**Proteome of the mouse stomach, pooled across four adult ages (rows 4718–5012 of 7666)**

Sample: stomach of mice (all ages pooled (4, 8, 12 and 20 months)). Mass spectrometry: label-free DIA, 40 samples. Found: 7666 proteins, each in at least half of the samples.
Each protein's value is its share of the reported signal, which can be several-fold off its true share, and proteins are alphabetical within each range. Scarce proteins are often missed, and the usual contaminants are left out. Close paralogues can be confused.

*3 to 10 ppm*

| gene name | protein name |
| --- | --- |
| 2900026A02Rik | RIKEN cDNA 2900026A02 gene |
| Aaas | Aladin |
| Abhd2 | Monoacylglycerol lipase ABHD2 |
| Acot3 | Acyl-coenzyme A thioesterase 3 |
| Afap1 | Actin filament-associated protein 1 |
| Agt | Angiotensinogen |
| Aida | Axin interactor, dorsalization-associated protein |
| Akap1 | A-kinase anchor protein 1, mitochondrial |
| Akap8 | A-kinase anchor protein 8 |
| Aldh1a3 | Retinaldehyde dehydrogenase 3 |
| Alg1 | Chitobiosyldiphosphodolichol beta-mannosyltransferase |
| Alg10b | Dol-P-Glc:Glc(2)Man(9)GlcNAc(2)-PP-Dol alpha-1,2-glucosyltransferase |
| Ankrd28 | Serine/threonine-protein phosphatase 6 regulatory ankyrin repeat subunit A |
| Anxa8 | Annexin A8 |
| Arhgap12 | Rho GTPase-activating protein 12 |
| Arhgap5 | Rho GTPase-activating protein 5 |
| Armc6 | Armadillo repeat-containing protein 6 |
| Arrdc1 | Arrestin domain-containing protein 1 |
| Ascc2 | Activating signal cointegrator 1 complex subunit 2 |
| Atg16l1 | Autophagy-related protein 16-1 |
| Atp1a4 | Sodium/potassium-transporting ATPase subunit alpha-4 |
| Atp6ap2 | Renin receptor |
| Atp9a | Probable phospholipid-transporting ATPase IIA |
| Atrx | Transcriptional regulator ATRX |
| Avl9 | Late secretory pathway protein AVL9 homolog |
| Bak1 | Bcl-2 homologous antagonist/killer |
| Bcl2l1 | Bcl-2-like protein 1 |
| Bet1l | BET1-like protein |
| Bhlha15 | Class A basic helix-loop-helix protein 15 |
| Bloc1s3 | Biogenesis of lysosome-related organelles complex 1 subunit 3 |
| Bop1 | Ribosome biogenesis protein BOP1 |
| Bpifb9a | Vomeromodulin |
| C1qb | Complement C1q subcomponent subunit B |
| Ca14 | Carbonic anhydrase 14 |
| Casp1 | Caspase-1 |
| Ccdc127 | Coiled-coil domain-containing protein 127 |
| Ccdc134 | Coiled-coil domain-containing protein 134 |
| Cct6b | T-complex protein 1 subunit zeta-2 |
| Cd5l | CD5 antigen-like |
| Cdc42bpg | Serine/threonine-protein kinase MRCK gamma |
| Cdh19 | Cadherin 19, type 2 |
| Cdk18 | Cyclin-dependent kinase 18 |
| Cdk6 | Cyclin-dependent kinase 6 |
| Cdk7 | Cyclin-dependent kinase 7 |
| Cdk9 | Cyclin-dependent kinase 9 |
| Ces2a | Pyrethroid hydrolase Ces2a |
| Cfdp1 | Craniofacial development protein 1 |
| Cln6 | Ceroid-lipofuscinosis, neuronal 6 |
| Cnst | Consortin |
| Col4a5 | Collagen, type IV, alpha 5 |
| Cox16 | Cytochrome c oxidase assembly protein COX16 homolog, mitochondrial |
| Cpeb4 | Cytoplasmic polyadenylation element-binding protein 4 |
| Cryzl1 | Quinone oxidoreductase-like protein 1 |
| Ctdsp1 | Carboxy-terminal domain RNA polymerase II polypeptide A small phosphatase 1 |
| Ctnnal1 | Alpha-catulin |
| Cuedc1 | CUE domain-containing protein 1 |
| Cul4b | Cullin-4B |
| Cwc15 | Spliceosome-associated protein CWC15 homolog |
| Cyp39a1 | 24-hydroxycholesterol 7-alpha-hydroxylase |
| Dab2 | Disabled homolog 2 |
| Dcpp1 | Demilune cell and parotid protein 1 |
| Ddx60 | DExD/H box helicase 60 |
| Dip2c | Dip2c protein |
| Dnajc2 | DnaJ homolog subfamily C member 2 |
| Dnph1 | 5-hydroxymethyl-dUMP N-hydrolase |
| Dock9 | Dedicator of cytokinesis protein 9 |
| Dok1 | Docking protein 1 |
| Dpp8 | Dipeptidyl peptidase 8 |
| Edem3 | ER degradation-enhancing alpha-mannosidase-like protein 3 |
| Eef1akmt1 | EEF1A lysine methyltransferase 1 |
| Ehd3 | EH domain-containing protein 3 |
| Eif2d | Eukaryotic translation initiation factor 2D |
| Eif4e2 | Eukaryotic translation initiation factor 4E type 2 |
| Eloa | Elongin-A |
| Ep300 | Histone acetyltransferase p300 |
| Exoc6b | Exocyst complex component 6B |
| Exosc9 | Exosome complex component RRP45 |
| F9 | Coagulation factor IX |
| Fam107b | Protein FAM107B |
| Fam210a | Protein FAM210A |
| Fam83b | Protein FAM83B |
| Farp2 | FERM, ARHGEF and pleckstrin domain-containing protein 2 |
| Fbxl20 | F-box/LRR-repeat protein 20 |
| Fbxo3 | F-box only protein 3 |
| Fbxo30 | F-box only protein 30 |
| Fcf1 | rRNA-processing protein FCF1 homolog |
| Fcgr2 | Low affinity immunoglobulin gamma Fc region receptor II |
| Fhip2a | FHF complex subunit HOOK interacting protein 2A |
| Foxk1 | Forkhead box protein K1 |
| Foxred1 | FAD-dependent oxidoreductase domain-containing protein 1 |
| Ftsj3 | pre-rRNA 2'-O-ribose RNA methyltransferase FTSJ3 |
| Gatc | Glutamyl-tRNA(Gln) amidotransferase subunit C, mitochondrial |
| Gbp9 | Guanylate-binding protein 9 |
| Ghdc | GH3 domain-containing protein |
| Glrx2 | Glutaredoxin-2, mitochondrial |
| Gm94 | Uncharacterized protein C5orf46 homolog |
| Gmfg | Glia maturation factor gamma |
| Gng4 | Guanine nucleotide-binding protein G(I)/G(S)/G(O) subunit gamma-4 |
| Gosr1 | Golgi SNAP receptor complex member 1 |
| Gpa33 | Cell surface A33 antigen |
| Gvin1 | Interferon-induced very large GTPase 1 |
| Heatr1 | HEAT repeat-containing protein 1 |
| Heatr5a | HEAT repeat-containing protein 5A |
| Hebp2 | Heme-binding protein 2 |
| Hlcs | Biotin--protein ligase |
| Homer2 | Homer protein homolog 2 |
| Hsd17b2 | Estradiol 17-beta-dehydrogenase 2 |
| Ifih1 | Interferon-induced helicase C domain-containing protein 1 |
| Igfbp5 | Insulin-like growth factor-binding protein 5 |
| Igkv10-95 | Immunoglobulin kappa variable 10-95 |
| Igkv12-46 | Immunoglobulin kappa variable 12-46 |
| Igkv16-104 | Immunoglobulin kappa variable 16-104 |
| Igkv4-55 | Immunoglobulin kappa variable 4-55 |
| Ikbip | Inhibitor of nuclear factor kappa-B kinase-interacting protein |
| Ikbkb | Inhibitor of nuclear factor kappa-B kinase subunit beta |
| Il1rap | Interleukin-1 receptor accessory protein |
| Insr | Insulin receptor |
| Ints6 | Integrator complex subunit 6 |
| Ipo11 | Importin-11 |
| Irak3 | Interleukin-1 receptor-associated kinase 3 |
| Itfg1 | T-cell immunomodulatory protein |
| Kdm3b | Lysine-specific demethylase 3B |
| Klk13 | Glandular kallikrein KLK13 |
| Lgals8 | Galectin-8 |
| Llph | Protein LLP homolog |
| Lpgat1 | Acyl-CoA:lysophosphatidylglycerol acyltransferase 1 |
| Lrrfip2 | Leucine-rich repeat flightless-interacting protein 2 |
| Lsg1 | Large subunit GTPase 1 homolog |
| Ltf | Lactotransferrin |
| Lzts2 | Leucine zipper putative tumor suppressor 2 |
| Map1lc3b | Microtubule-associated protein 1 light chain 3 beta |
| Mbd3 | Methyl-CpG-binding domain protein 3 |
| Meak7 | MTOR-associated protein MEAK7 |
| Med25 | Mediator of RNA polymerase II transcription subunit 25 |
| Metap1d | Methionine aminopeptidase 1D, mitochondrial |
| Mgmt | Methylated-DNA--protein-cysteine methyltransferase |
| Mical3 | [F-actin]-monooxygenase MICAL3 |
| Mindy2 | Ubiquitin carboxyl-terminal hydrolase MINDY-2 |
| Mocos | Molybdenum cofactor sulfurase |
| Mrc2 | C-type mannose receptor 2 |
| Mre11 | Double-strand break repair protein MRE11 |
| Mrpl3 | Large ribosomal subunit protein uL3m |
| Mrpl35 | Large ribosomal subunit protein bL35m |
| Mrpl44 | Large ribosomal subunit protein mL44 |
| Mrps11 | Small ribosomal subunit protein uS11m |
| Msrb1 | Methionine-R-sulfoxide reductase B1 |
| Msto1 | Protein misato homolog 1 |
| Mtm1 | Myotubularin |
| Mtmr10 | Myotubularin-related protein 10 |
| Mtpap | Poly(A) RNA polymerase, mitochondrial |
| Myl11 | Myosin regulatory light chain 11 |
| Myo7b | Unconventional myosin-VIIb |
| Nadsyn1 | Glutamine-dependent NAD(+) synthetase |
| Nat9 | Alpha/beta-tubulin-N-acetyltransferase 9 |
| Nbeal1 | Neurobeachin-like 1 |
| Ndel1 | Nuclear distribution protein nudE-like 1 |
| Neu1 | Sialidase-1 |
| Nip7 | 60S ribosome subunit biogenesis protein NIP7 homolog |
| Nmd3 | 60S ribosomal export protein NMD3 |
| Nob1 | RNA-binding protein NOB1 |
| Ntan1 | Protein N-terminal asparagine amidohydrolase |
| Ntpcr | Cancer-related nucleoside-triphosphatase homolog |
| Nvl | Nuclear valosin-containing protein-like |
| Oard1 | ADP-ribose glycohydrolase OARD1 |
| Ocrl | Inositol polyphosphate 5-phosphatase OCRL |
| Os9 | Protein OS-9 |
| Otc | Ornithine transcarbamylase, mitochondrial |
| Otud4 | OTU domain-containing protein 4 |
| Oxr1 | Oxidation resistance protein 1 |
| P10404 | MLV-related proviral Env polyprotein |
| P2rx7 | P2X purinoceptor 7 |
| P3h4 | Endoplasmic reticulum protein SC65 |
| Papln | Papilin |
| Pard3 | Partitioning defective 3 homolog |
| Parl | Presenilin-associated rhomboid-like protein, mitochondrial |
| Parp9 | Protein mono-ADP-ribosyltransferase PARP9 |
| Pars2 | Probable proline--tRNA ligase, mitochondrial |
| Pcdh1 | Protocadherin 1 |
| Pcm1 | Pericentriolar material 1 protein |
| Pcsk6 | Proprotein convertase subtilisin/kexin type 6 |
| Pde1c | Dual specificity calcium/calmodulin-dependent 3',5'-cyclic nucleotide phosphodiesterase 1C |
| Pds5b | Sister chromatid cohesion protein PDS5 homolog B |
| Pex7 | Peroxisomal targeting signal 2 receptor |
| Phactr4 | Phosphatase and actin regulator 4 |
| Phyhd1 | Phytanoyl-CoA dioxygenase domain-containing protein 1 |
| Pld4 | 5'-3' exonuclease PLD4 |
| Plekhb2 | Pleckstrin homology domain-containing family B member 2 |
| Pold3 | DNA polymerase delta subunit 3 |
| Pole3 | DNA polymerase epsilon subunit 3 |
| Polr2g | DNA-directed RNA polymerase II subunit RPB7 |
| Pomgnt2 | Protein O-linked-mannose beta-1,4-N-acetylglucosaminyltransferase 2 |
| Popdc1 | Popeye domain-containing protein 1 |
| Ppcdc | Phosphopantothenoylcysteine decarboxylase |
| Ppp1r10 | Serine/threonine-protein phosphatase 1 regulatory subunit 10 |
| Ppp4r1 | Serine/threonine-protein phosphatase 4 regulatory subunit 1 |
| Ppwd1 | Peptidylprolyl isomerase domain and WD repeat-containing protein 1 |
| Prcp | Lysosomal Pro-X carboxypeptidase |
| Prkab1 | 5'-AMP-activated protein kinase subunit beta-1 |
| Prkag2 | 5'-AMP-activated protein kinase subunit gamma-2 |
| Prmt3 | Protein arginine N-methyltransferase 3 |
| Prpf38a | Pre-mRNA-splicing factor 38A |
| Qrich1 | Transcriptional regulator QRICH1 |
| Rab12 | Ras-related protein Rab-12 |
| Rabgef1 | Rab5 GDP/GTP exchange factor |
| Rad50 | DNA repair protein RAD50 |
| Rbm5 | RNA-binding protein 5 |
| Rchy1 | RING finger and CHY zinc finger domain-containing protein 1 |
| Reck | Reversion-inducing cysteine-rich protein with Kazal motifs |
| Reep3 | Receptor expression-enhancing protein 3 |
| Rell1 | RELT-like protein 1 |
| Rfc2 | Replication factor C subunit 2 |
| Rmc1 | Regulator of MON1-CCZ1 complex |
| Rmdn2 | Regulator of microtubule dynamics protein 2 |
| Rnf113a2 | Ring finger protein 113A2 |
| Rnf185 | E3 ubiquitin-protein ligase RNF185 |
| Rps6kb1 | Ribosomal protein S6 kinase beta-1 |
| Rptor | Regulatory-associated protein of mTOR |
| Sbf1 | Myotubularin-related protein 5 |
| Scaf4 | SR-related and CTD-associated factor 4 |
| Scaf8 | SR-related and CTD-associated factor 8 |
| Scai | Protein SCAI |
| Sdsl | Serine dehydratase-like |
| Sec14l2 | SEC14-like protein 2 |
| Selenop | Selenoprotein P |
| Serpinb6b | NK13 |
| Sestd1 | SEC14 domain and spectrin repeat-containing protein 1 |
| Sfxn5 | Sideroflexin-5 |
| Sgsm1 | Small G protein signaling modulator 1 |
| Sh2b1 | SH2B adapter protein 1 |
| Shq1 | Protein SHQ1 homolog |
| Shroom2 | Protein Shroom2 |
| Siglec1 | Sialoadhesin |
| Sirt3 | NAD-dependent protein deacetylase sirtuin-3 |
| Slc14a2 | Urea transporter 2 |
| Slc25a45 | Solute carrier family 25 member 45 |
| Slc35c1 | GDP-fucose transporter 1 |
| Slc4a7 | Sodium bicarbonate cotransporter 3 |
| Smc2 | Structural maintenance of chromosomes protein 2 |
| Smpd4 | Sphingomyelin phosphodiesterase 4 |
| Smpdl3b | Acid sphingomyelinase-like phosphodiesterase 3b |
| Smpx | Small muscular protein |
| Sqle | Squalene monooxygenase |
| Srxn1 | Sulfiredoxin-1 |
| Stau1 | Double-stranded RNA-binding protein Staufen homolog 1 |
| Stk16 | Serine/threonine-protein kinase 16 |
| Stx16 | Syntaxin-16 |
| Stxbp6 | Syntaxin-binding protein 6 |
| Sugp1 | SURP and G-patch domain-containing protein 1 |
| Tacstd2 | Tumor-associated calcium signal transducer 2 |
| Tango2 | Transport and Golgi organization 2 homolog |
| Tbc1d5 | TBC1 domain family member 5 |
| Tceal5/Tceal3 | Transcription elongation factor A protein-like 5 |
| Tfip11 | Tuftelin-interacting protein 11 |
| Tgtp2/Tgtp1 | T-cell-specific guanine nucleotide triphosphate-binding protein 2 |
| Thap4 | Peroxynitrite isomerase THAP4 |
| Thbs3 | Thrombospondin-3 |
| Thnsl1 | Threonine synthase-like 1 |
| Tmed1 | Transmembrane emp24 domain-containing protein 1 |
| Tmed6 | Transmembrane emp24 domain-containing protein 6 |
| Tmem186 | Transmembrane protein 186 |
| Tmem230 | Transmembrane protein 230 |
| Tmem260 | Protein O-mannosyl-transferase TMEM260 |
| Tmem97 | Sigma intracellular receptor 2 |
| Tmt1b | Thiol S-methyltransferase TMT1B |
| Tnfaip8 | Tumor necrosis factor alpha-induced protein 8 |
| Tomm20 | Mitochondrial import receptor subunit TOM20 homolog |
| Tor1a | Torsin-1A |
| Trappc1 | Trafficking protein particle complex subunit 1 |
| Trmu | Mitochondrial tRNA-specific 2-thiouridylase 1 |
| Trp53rka | Non-specific serine/threonine protein kinase |
| Tubgcp2 | Gamma-tubulin complex component 2 |
| Txndc9 | Thioredoxin domain-containing protein 9 |
| Uaca | Uveal autoantigen with coiled-coil domains and ankyrin repeats |
| Ubl3 | Ubiquitin-like protein 3 |
| Ubr1 | E3 ubiquitin-protein ligase UBR1 |
| Upf2 | Regulator of nonsense transcripts 2 |
| Urgcp | Up-regulator of cell proliferation |
| Usp46 | Ubiquitin carboxyl-terminal hydrolase 46 |
| Vac14 | Protein VAC14 homolog |
| Vma22 | Vacuolar ATPase assembly protein VMA22 |
| Vps33a | Vacuolar protein sorting-associated protein 33A |
| Wdr12 | Ribosome biogenesis protein WDR12 |
| Wdr41 | WD repeat-containing protein 41 |
| Wdr43 | WD repeat-containing protein 43 |
| Wdr44 | WD repeat-containing protein 44 |
| Yars2 | Tyrosine--tRNA ligase, mitochondrial |
| Yipf6 | Protein YIPF6 |
| Ylpm1 | YLP motif-containing protein 1 |
| Ythdc2 | 3'-5' RNA helicase YTHDC2 |
| Zfand2b | AN1-type zinc finger protein 2B |
| Znf330 | Zinc finger protein 330 |
| Znf593 | Zinc finger protein 593 |
| Znf830 | Zinc finger protein 830 |
| Znrf2 | E3 ubiquitin-protein ligase ZNRF2 |
| Zyg11b | Protein zyg-11 homolog B |